Title: ENSG00000262660 readthrough, cDNA FLJ60124, highly similar to Mitochondrial dicarboxylate carrier (ENSG00000262660) in Homo sapiens [B4DLN1]

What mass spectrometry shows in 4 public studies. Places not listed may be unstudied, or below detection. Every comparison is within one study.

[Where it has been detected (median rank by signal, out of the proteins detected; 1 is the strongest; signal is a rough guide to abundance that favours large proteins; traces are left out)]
hESC-derived organoids | rank 550 of 7200 (1 study)
stem cell-derived islets | rank 600 of 4700 (1 study)
cultured adipocytes | rank 2400 of 6000 (1 study)

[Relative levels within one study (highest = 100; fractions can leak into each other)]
adipocytes 100, white adipose tissue 98, stromal vascular fraction 42

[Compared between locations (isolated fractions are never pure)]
Homo sapiens | primary adipocytes vs stromal vascular fraction | 2.3-fold higher (n=7)
Homo sapiens | whole adipose tissue vs stromal vascular fraction | 2.4-fold higher (n=7)